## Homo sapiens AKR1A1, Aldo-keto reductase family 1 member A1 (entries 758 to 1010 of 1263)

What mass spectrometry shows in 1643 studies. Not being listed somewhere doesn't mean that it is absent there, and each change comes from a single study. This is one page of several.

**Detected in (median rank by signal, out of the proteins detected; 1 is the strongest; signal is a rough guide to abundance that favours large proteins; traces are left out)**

• hepatic stellate cells — rank 1400 of 6400 (1 study)
• HPDE cells — rank 860 of 2500 (1 study)
• LX-2 cells — rank 1500 of 7300 (2 studies, 840 to 2100)
• HAP1 cells — rank 1400 of 7100 (11 studies, middle half 830 to 1600)
• placental villi (Homo sapiens with Zika virus) — rank 980 of 3200 (1 study)
• UPMD2 cells — rank 970 of 3200 (1 study)
• saliva (microbial community with Homo sapiens) — rank 580 of 1100 (1 study)
• adipose-derived stem cells — rank 960 of 3100 (1 study)
• MCF7 cells — rank 1200 of 4600 (32 studies, middle half 960 to 1700)
• 22Rv1 cells — rank 1200 of 5100 (9 studies, middle half 980 to 1500)
• PL-21 cells — rank 1300 of 5700 (1 study)
• A549 cells (Homo sapiens with Simian adenovirus Y25 with Severe acute respiratory syndrome coronavirus 2) — rank 1400 of 6400 (1 study)
• SIG-M5 cells — rank 1300 of 5800 (1 study)
• QH cells — rank 1000 of 3500 (1 study)
• ReN-derived astrocytes — rank 840 of 2300 (1 study)
• NCI-H1650 cells — rank 1000 of 3300 (1 study)
• appendix — rank 790 of 2000 (1 study)
• urothelial tumor cells — rank 1100 of 3700 (1 study)
• CHLA-266 cells — rank 920 of 2700 (1 study)
• HCC38 cells — rank 550 of 960 (1 study)
• 1BR3-hTERT cells — rank 1500 of 7400 (1 study)
• blood platelets — rank 780 of 1900 (3 studies, 760 to 970)
• Expi293F cells — rank 1000 of 3400 (1 study)
• iPSC-derived skeletal muscle cells — rank 610 of 1200 (1 study)
• UM-UC-3 cells — rank 1100 of 4100 (2 studies, 1100 to 1200)
• A549-ACE2 cells (Homo sapiens with Severe acute respiratory syndrome coronavirus 2) — rank 1300 of 5700 (3 studies, 180 to 1800)
• ES-2 cells — rank 1200 of 4800 (1 study)
• NCI-H292 cells — rank 800 of 2000 (1 study)
• MIA PaCa-2 cells — rank 1300 of 5200 (12 studies, middle half 1200 to 1700)
• Huh7 cells (Homo sapiens with MERS coronavirus) — rank 1500 of 6900 (1 study)
• cancer cell lines — rank 1500 of 6900 (2 studies, 960 to 2000)
• SQ20B cells — rank 1000 of 3200 (1 study)
• Patu-T cells — rank 940 of 2800 (1 study)
• MDA-MB-231 cells — rank 1200 of 4200 (37 studies, middle half 910 to 1500)
• placental villi — rank 1000 of 3200 (1 study)
• pancreatic cancer cells — rank 1500 of 7000 (2 studies)
• occipital cortex — rank 1100 of 3800 (1 study)
• QBI-293 cells — rank 1500 of 7000 (1 study)
• SiHa cells (Homo sapiens with Human papillomavirus type 16) — rank 1100 of 3900 (1 study)
• OMM2.5 cells — rank 1100 of 3400 (1 study)
• Calu-3 cells — rank 1600 of 7400 (2 studies, 1100 to 2000)
• fibroblasts — rank 1400 of 5700 (6 studies, 540 to 3000)
• follicular fluid — rank 570 of 980 (1 study)
• 3D intestinal model — rank 600 of 1100 (1 study)
• 293T cells — rank 1300 of 5400 (2 studies, 810 to 1900)
• nucleus pulposus — rank 540 of 830 (1 study)
• SW480 and SW620 cells — rank 1100 of 3700 (1 study)
• prefrontal cortex — rank 750 of 1600 (3 studies, 200 to 1000)
• RT-112 cells — rank 940 of 2600 (2 studies, 700 to 1200)
• HPNE cells — rank 1300 of 4900 (1 study)
• A549-ACE2 cells — rank 1400 of 5700 (3 studies, 170 to 1900)
• proximal tubular epithelial cells — rank 1500 of 6400 (1 study)
• myocardium — rank 1000 of 2800 (1 study)
• HBEC3-KT cells — rank 1300 of 4600 (1 study)
• limbal epithelial stem cells — rank 1200 of 4100 (1 study)
• ECRF24 cells — rank 1100 of 3300 (1 study)
• AMO-1 cells — rank 1200 of 3900 (2 studies, 1100 to 1300)
• CD8+ T cells — rank 930 of 2400 (4 studies, 620 to 1100)
• OE33 cells — rank 1300 of 4600 (2 studies, 940 to 1600)
• EBC-1 cells — rank 1400 of 5000 (2 studies, 940 to 1800)
• AGS cells — rank 1400 of 5300 (3 studies, 1400 to 2000)
• PANC-1 and stellate cell co-culture — rank 910 of 2200 (1 study)
• THP-1 cells (Homo sapiens with Mycobacterium marinum) — rank 1100 of 3100 (1 study)
• SK-N-SH cells (Homo sapiens with West Nile virus) — rank 1100 of 3200 (1 study)
• SUP-T1 cells — rank 1000 of 2700 (2 studies, 910 to 1100)
• HFF cells infected with parasites (Toxoplasma gondii with Homo sapiens) — rank 1200 of 4000 (1 study)
• AC16 cells (Homo sapiens with Severe acute respiratory syndrome coronavirus 2) — rank 1300 of 4400 (1 study)
• embryoid bodies — rank 1700 of 7200 (1 study)
• iPSC-derived neural stem cells (Homo sapiens with Dengue virus) — rank 770 of 1500 (1 study)
• A1847 cells — rank 1300 of 4400 (1 study)
• intermediate monocytes — rank 1300 of 4100 (1 study)
• surgical drain fluid — rank 830 of 1700 (1 study)
• drain fluid — rank 770 of 1500 (1 study)
• HT-1080 cells — rank 1400 of 5000 (5 studies, 820 to 1600)
• SK-N-SH cells (Homo sapiens with Japanese encephalitis virus) — rank 1100 of 3200 (1 study)
• SiHa cells — rank 760 of 1400 (1 study)
• KBM-7 cells — rank 1800 of 7500 (1 study)
• parietal cortex — rank 1200 of 3700 (1 study)
• heart — rank 1100 of 2800 (5 studies, 220 to 1500)
• tumor pericytes — rank 1500 of 5600 (1 study)
• NB4 cells — rank 1400 of 4900 (2 studies, 1300 to 1600)
• HMC3 cells — rank 1900 of 8100 (2 studies, 590 to 3100)
• OCI-AML3 cells — rank 1400 of 4300 (3 studies, 880 to 1600)
• HD-MB03 cells — rank 1400 of 4300 (2 studies, 1100 to 1600)
• reticulocytes — rank 710 of 1200 (1 study)
• skeletal muscle — rank 970 of 2100 (16 studies, middle half 660 to 1100)
• urothelial tumoroids — rank 1300 of 3800 (1 study)
• intracellular in epithelial cells (Pseudomonas aeruginosa with Homo sapiens) — rank 1400 of 4200 (1 study)
• HK-2 cells (Homo sapiens with Severe acute respiratory syndrome coronavirus 2) — rank 1400 of 4300 (1 study)
• HCT-15 cells — rank 1600 of 5900 (2 studies, 1500 to 1700)
• HaCaT cells (Homo sapiens with Human alphaherpesvirus 1) — rank 1600 of 5800 (1 study)
• hCMEC/D3 cells — rank 1600 of 5500 (2 studies)
• 293T cells (Homo sapiens with Severe acute respiratory syndrome coronavirus 2) — rank 1900 of 7600 (1 study)
• iPSC-derived neural stem cells — rank 830 of 1500 (1 study)
• SK-N-SH cells — rank 1200 of 3300 (1 study)
• inner annulus fibrosus — rank 670 of 970 (1 study)
• hESC-derived organoids — rank 1800 of 7200 (1 study)
• NCM460 cells — rank 790 of 1300 (1 study)
• ERα-CALUX cells — rank 1500 of 4700 (1 study)
• PL45 cells — rank 1100 of 2500 (1 study)
• decidua — rank 950 of 1900 (1 study)
• MDA-MB-231-LM2 cells — rank 1700 of 5600 (1 study)
• Huh7 cells (Homo sapiens with Zika virus) — rank 960 of 1800 (1 study)
• Purkinje cells — rank 1300 of 3400 (1 study)
• Flp-In T-REx 293 cells — rank 2100 of 8300 (1 study)
• HCCLM3 cells — rank 1800 of 5800 (1 study)
• Capan-2 cells — rank 1200 of 2400 (3 studies, 830 to 1600)
• PC-3 and PC-3M cells — rank 1200 of 2600 (1 study)
• imBMEP-A cells — rank 1400 of 3500 (1 study)
• H1792 cells — rank 1300 of 2900 (1 study)
• iPSC-derived neural stem cells (Homo sapiens with Zika virus) — rank 930 of 1500 (1 study)
• HFE cells — rank 1000 of 1700 (1 study)
• H1688 cells — rank 1200 of 2200 (1 study)
• soleus muscle — rank 1700 of 4700 (2 studies, 960 to 2500)
• MFM223 and MDA-MB-231 cells — rank 2100 of 6900 (1 study)
• HSC-6 cells — rank 1400 of 3200 (1 study)
• 143B cells — rank 1700 of 4500 (1 study)
• C-33 A cells — rank 940 of 1400 (1 study)
• glioblastoma stem cells — rank 1500 of 3400 (1 study)
• Huh7 cells (Homo sapiens with Poliovirus) — rank 1100 of 1800 (1 study)
• triple-negative breast cancer cells — rank 1300 of 2300 (1 study)
• D283 Med cells — rank 2600 of 9600 (1 study)
• temporal artery — rank 1700 of 4200 (1 study)
• Huh7 cells (Homo sapiens with Dengue virus) — rank 1200 of 1800 (1 study)
• MEL202 R625G-DEG cells — rank 2400 of 7900 (1 study)
• SCC-25 cells — rank 1600 of 3300 (1 study)
• dental plaque (microbial community with Homo sapiens) — rank 1400 of 2500 (1 study)
• breast cell lines — rank 1400 of 2300 (1 study)
• RH36 cells — rank 1800 of 4300 (1 study)
• SU.86.86 cells — rank 2500 of 7900 (1 study)
• 3D bone model — rank 1700 of 3300 (1 study)
• WM-266-4 cells — rank 1400 of 2500 (1 study)
• HSMM-C3 cells — rank 1900 of 4100 (1 study)
• PEO1 cells — rank 2400 of 6300 (1 study)
• NCI-H23 cells — rank 2400 of 6100 (2 studies, 2300 to 2500)
• A549 cells (Homo sapiens with Human adenovirus C serotype 5) — rank 2400 of 5600 (1 study)
• fibroblasts (Homo sapiens with Human betaherpesvirus 5) — rank 2700 of 6900 (1 study)
• OV231 cells — rank 2900 of 7200 (1 study)
• LN-229 cells — rank 1800 of 2900 (1 study)
• occipital artery — rank 2300 of 4200 (1 study)
• SW1710 cells — rank 1800 of 2500 (1 study)
• cultured breast cell line — rank 3100 of 6900 (1 study)
• N/TERT-1 keratinocytes — rank 3200 of 6900 (1 study)
• TIG-3 cells — rank 3500 of 6700 (1 study)
• iPSC-derived cardioids — rank 2900 of 4600 (1 study)
• HLE-B3 cells — rank 3200 of 4600 (1 study)

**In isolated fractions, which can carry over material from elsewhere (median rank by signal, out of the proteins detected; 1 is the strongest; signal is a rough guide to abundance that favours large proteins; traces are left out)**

• MHCC97L cells, culture medium — rank 19 of 1100 (1 study)
• HepaRG cells, culture medium — rank 28 of 640 (1 study)
• seminal plasma, extracellular vesicles — rank 56 of 2200 (1 study)
• MIA PaCa-2 cells, soluble fraction — rank 75 of 2000 (1 study)
• T98G cells, culture medium — rank 43 of 450 (1 study)
• primary hepatocytes, culture medium — rank 61 of 870 (1 study)
• liver, S9 fraction — rank 64 of 850 (1 study)
• MDS-L cells, nucleus — rank 110 of 2400 (1 study)
• U937 cells, culture medium — rank 120 of 2100 (1 study)
• fibroblasts, cytosol — rank 220 of 6100 (1 study)
• T cells, extracellular vesicles — rank 68 of 560 (1 study)
• LN-18 cells, culture medium — rank 66 of 510 (1 study)
• bronchoalveolar lavage fluid, depleted of abundant proteins — rank 100 of 1200 (2 studies, 43 to 160)
• fibroblasts, cytosol (Homo sapiens with Murine respirovirus) — rank 230 of 5900 (1 study)
• NCI-H2081 cells, culture medium — rank 130 of 1400 (1 study)
• MHCC97L cells, extracellular vesicles — rank 130 of 1500 (1 study)
• MDA-MB-231 cells, exosomes — rank 83 of 530 (1 study)
• LS1034 cells, culture medium — rank 270 of 5700 (1 study)
• circulating angiogenic cells, culture medium — rank 120 of 1100 (1 study)
• kidney tubulointerstitium, extracellular matrix-enriched fraction — rank 140 of 1500 (1 study)
• pancreatic ductal adenocarcinoma cells, secretome — rank 210 of 3100 (1 study)
• monocyte-derived macrophages, culture medium — rank 120 of 930 (1 study)
• nasal epithelial cells, mucus — rank 250 of 4000 (1 study)
• MIHA cells, extracellular vesicles — rank 170 of 1800 (1 study)
• retina, lysis buffer extract — rank 270 of 4400 (1 study)
• HCT116 cells, extracellular vesicles — rank 100 of 630 (1 study)
• LNCaP cells, extracellular vesicles — rank 280 of 3800 (1 study)
• fetal cortex cerebroids, cellular CHAPS-soluble fraction — rank 230 of 2700 (1 study)
• liver, RIPA-soluble fraction — rank 210 of 2200 (1 study)
• podocytes, integrin adhesion complexes — rank 76 of 280 (1 study)
• bronchial epithelial cells, mucus — rank 290 of 4000 (1 study)
• RKO cells, culture medium — rank 220 of 2200 (1 study)
• colorectal cancer cell lines, culture medium — rank 300 of 4100 (1 study)
• N/TERT keratinocytes, culture medium — rank 130 of 740 (1 study)
• MHCCLM3 cells, extracellular vesicles — rank 190 of 1500 (1 study)
• blood, depleted of abundant proteins — rank 130 of 710 (1 study)
• HepG2 cells, culture medium — rank 170 of 1100 (1 study)
• foreskin fibroblasts, cytoplasm — rank 400 of 5900 (1 study)
• glomerulus, cellular fraction — rank 260 of 2300 (1 study)
• placenta, culture medium — rank 110 of 360 (1 study)
• IMR-90 cells, soluble fraction — rank 490 of 7100 (1 study)
• HCT116 cells, culture medium — rank 290 of 2400 (2 studies, 280 to 300)
• liver, low-speed pellet — rank 350 of 3600 (1 study)
• urine, extracellular vesicles — rank 220 of 1300 (10 studies, middle half 180 to 250)
• amniotic epithelial cells, culture medium — rank 180 of 890 (1 study)
• breast cancer cell lines, culture medium — rank 230 of 1500 (1 study)
• HUVEC, culture medium — rank 340 of 3100 (1 study)
• HEK293F cells, cytoplasm — rank 460 of 5700 (1 study)
• Caco-2 cells, culture medium — rank 280 of 2100 (2 studies, 240 to 330)
• HEK293 cells, cytosol — rank 290 of 2200 (2 studies, 220 to 370)
• LoVo cells, culture medium — rank 300 of 2100 (1 study)
• HPDE cells, culture medium — rank 290 of 2000 (1 study)
• engineered vascular tissue, soluble extract — rank 580 of 8100 (1 study)
• amniotic fluid, extracellular vesicles — rank 380 of 3400 (3 studies, 350 to 410)
• endometrial stromal cells, culture medium — rank 160 of 620 (1 study)
• glioblastoma cells, culture medium — rank 330 of 2300 (2 studies, 270 to 380)
• spinal cord, synaptoneurosomes — rank 510 of 5500 (1 study)
• angular gyrus, sarkosyl-insoluble fraction — rank 600 of 7500 (1 study)
• SW480 cells, culture medium — rank 420 of 3700 (2 studies, 320 to 510)
• iPSC-derived astrocytes, extracellular vesicles — rank 420 of 3600 (1 study)
• THP-1 cells, culture medium — rank 310 of 2000 (1 study)
• HT-29 cells, culture medium — rank 330 of 2200 (1 study)
• H522 cells, culture medium — rank 250 of 1300 (1 study)
• lung, soluble fraction — rank 340 of 2300 (1 study)
• placental mesenchymal stromal cells, extracellular vesicles — rank 210 of 880 (1 study)
• cancer-associated fibroblasts, culture medium — rank 460 of 4100 (1 study)
• SUIT-2 cells, culture medium — rank 310 of 1900 (1 study)
• lung cancer cell lines, culture medium — rank 460 of 4100 (1 study)
• 3D bone model, culture medium — rank 340 of 2300 (1 study)
• neutrophils, cytosol — rank 280 of 1500 (1 study)
• stomach, ultrafiltrate below 10 kDa — rank 300 of 1700 (1 study)
• MCF10A cells, extracellular vesicles — rank 340 of 2100 (1 study)
• HCT116 cells, cytoplasm — rank 410 of 3000 (2 studies, 340 to 470)
• pancreatic cancer cell lines, culture medium — rank 480 of 4100 (1 study)
• liver, microsomes — rank 460 of 3800 (1 study)
• gastric mucus, mucus — rank 230 of 970 (1 study)
• COLO 205 cells, culture medium — rank 360 of 2200 (1 study)
• THP-1 macrophages, culture medium — rank 270 of 1200 (1 study)
• subventricular zone, extracellular matrix — rank 200 of 700 (1 study)
• bone marrow mesenchymal stromal cells, culture medium — rank 340 of 1900 (1 study)
• skin, cellular extract — rank 300 of 1500 (1 study)
• iPSC-derived astrocytes, culture medium — rank 430 of 3100 (1 study)
• HaCaT cells, culture medium — rank 230 of 890 (2 studies, 160 to 310)
• HNSCC cell lines, culture medium — rank 430 of 3000 (1 study)
• iPSC-derived cortical neurons, insoluble fraction — rank 450 of 3200 (1 study)
• engineered vascular tissue, ECM-enriched extract (guanidine) — rank 700 of 7800 (1 study)
• KG-1a cells, SMA-resistant membranes — rank 410 of 2700 (1 study)
• HIPEC cells, extracellular vesicles (Homo sapiens with Human betaherpesvirus 5) — rank 380 of 2300 (1 study)
• NGP cells, plasma membrane — rank 590 of 5500 (1 study)
• amniotic mesenchymal stem cells, culture medium — rank 250 of 970 (1 study)
• MCF7 cells, cytosol — rank 230 of 810 (1 study)
• naive pluripotent stem cells, chromatin — rank 600 of 5600 (1 study)
• K562 cells, NP-40-soluble fraction — rank 600 of 5400 (1 study)
• HEK293F cells, cytosol — rank 440 of 2900 (1 study)
• PANC-1 cells, culture medium — rank 330 of 1600 (1 study)
• C91/PL cells, virions (Homo sapiens with Human T-lymphotropic virus 1) — rank 390 of 2100 (1 study)
• HEK293 cells, soluble fraction — rank 560 of 4300 (1 study)
• myotubes, culture medium — rank 420 of 2500 (1 study)
• MDA-MB-231 cells, extracellular vesicles — rank 330 of 1500 (2 studies, 140 to 520)
• BxPC-3 cells, culture medium — rank 440 of 2600 (1 study)
• KE-37 cells, centrosomes — rank 470 of 3000 (1 study)
• PC-3 cells, extracellular vesicles — rank 520 of 3600 (1 study)
• mesenchymal stromal cells, extracellular vesicles — rank 410 of 2200 (1 study)
• retina, RIPA buffer extract — rank 600 of 4600 (1 study)
• HIPEC cells, extracellular vesicles — rank 420 of 2200 (1 study)
• iPSC-derived astrocytes, extracellular vesicles (Homo sapiens with JC polyomavirus) — rank 540 of 3600 (1 study)
• MEG-01 cells, secretome — rank 440 of 2300 (1 study)